**Smpd4 Sphingomyelin phosphodiesterase 4 in Rattus norvegicus**

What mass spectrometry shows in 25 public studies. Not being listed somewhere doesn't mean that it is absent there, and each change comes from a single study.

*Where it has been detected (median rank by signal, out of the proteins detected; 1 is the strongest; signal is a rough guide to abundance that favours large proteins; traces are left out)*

- heart primordium: no. 1800 of 7200 (1 study)
- INS-1E cells: no. 2200 of 10000 (1 study)
- RCS cells: no. 1500 of 3400 (1 study)
- primitive heart tube: no. 2200 of 7100 (1 study)
- NR8383 cells: no. 2300 of 6000 (1 study)
- heart: no. 2700 of 6700 (1 study)
- cortical neurons: no. 2300 of 4700 (1 study)
- cultured neuronal cells: no. 2800 of 6300 (1 study)
- INS-1 cells: no. 2600 of 5000 (1 study)
- liver: no. 2900 of 5900 (2 studies, 2100 to 3600)
- astrocytes: no. 2300 of 3700 (1 study)
- Sertoli cells: no. 2500 of 4400 (1 study)
- prostate: no. 2400 of 3900 (1 study)
- left atrium: no. 2900 of 5600 (1 study)
- R28 cells: no. 2600 of 4200 (1 study)
- right atrium: no. 3000 of 5700 (1 study)
- right ventricle: no. 3000 of 5300 (1 study)
- left ventricle: no. 3100 of 5400 (1 study)
- glomerulus: no. 3500 of 6200 (1 study)
- kidney: no. 4100 of 7600 (2 studies, 3700 to 4500)
- hippocampus: no. 4300 of 8500 (2 studies, 2600 to 6100)
- kidney tubules: no. 3800 of 5900 (1 study)
- frontal cortex: no. 4200 of 6700 (1 study)
- spinal cord: no. 4500 of 7100 (1 study)
- bone marrow mesenchymal stromal cells: no. 4800 of 7300 (1 study)
- neurointermediate lobe of pituitary: no. 5000 of 7400 (2 studies, 4800 to 5100)

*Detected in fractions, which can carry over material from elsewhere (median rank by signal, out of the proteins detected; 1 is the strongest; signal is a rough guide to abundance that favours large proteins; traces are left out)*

- INS-1E cells, nucleus: no. 450 of 9300 (1 study)
- L6 myoblasts, membranes: no. 1000 of 6200 (1 study)
- INS-1E cells, membranes: no. 1700 of 9300 (1 study)

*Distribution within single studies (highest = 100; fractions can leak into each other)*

- fractions of INS-1E cells: nucleus 100, membranes 12, whole 9, cytoplasm 1

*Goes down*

- 7-day myotubes vs undifferentiated myoblasts — membrane-enriched fraction of rat L6 myoblast cell line differentiated into myotubes — 1.3x (n=3)
- cryoapplication spinal cord injury site vs intact (15 h) — spinal cord of adult Sprague-Dawley rats — 1.7x (n=2)

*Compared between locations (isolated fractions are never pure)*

- cytoplasm vs total lysate — Rattus norvegicus INS-1E cells — 9.7x lower (n=3)
- nucleus vs total lysate — Rattus norvegicus INS-1E cells — 10x higher (n=3)